## Canis lupus SH3GLB2 (SH3 domain containing GRB2 like, endophilin B2) [A0A5F4C665]

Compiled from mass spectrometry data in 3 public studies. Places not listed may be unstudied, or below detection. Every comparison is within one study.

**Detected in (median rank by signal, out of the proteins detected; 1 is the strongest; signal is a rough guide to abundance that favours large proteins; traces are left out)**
- endothelial colony-forming cells [no. 1600 of 7200 (1 study)]
- mammary tumor [no. 870 of 2000 (1 study)]

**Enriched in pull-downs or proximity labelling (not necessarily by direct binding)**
- streptavidin pull-downs of APEX2 proximity-labelled proteins from MDCK-II cells; Pals1-APEX2-EGFP with H2O2 (0 min) vs no-peroxide control: quantified only in Pals1 0 min (n=3)